## Os09g0571400 – Peptidyl-prolyl cis-trans isomerase in Oryza sativa

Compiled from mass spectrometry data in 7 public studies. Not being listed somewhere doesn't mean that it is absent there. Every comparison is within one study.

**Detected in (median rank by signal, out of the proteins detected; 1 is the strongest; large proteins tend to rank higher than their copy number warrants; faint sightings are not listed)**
• cultured cells; rank 250 of 1900 (1 study)
• leaf; rank 1500 of 7700 (4 studies, 1200 to 2300)
• seedling; rank 1300 of 4200 (1 study)
• shoot; rank 1300 of 4300 (1 study)
• shoot (Oryza sativa with Rhizoctonia solani); rank 1300 of 4300 (1 study)
• seed; rank 3300 of 6000 (1 study)

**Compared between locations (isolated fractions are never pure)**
• seed vs leaf, in Oryza sativa: 1.9-fold lower (n=3)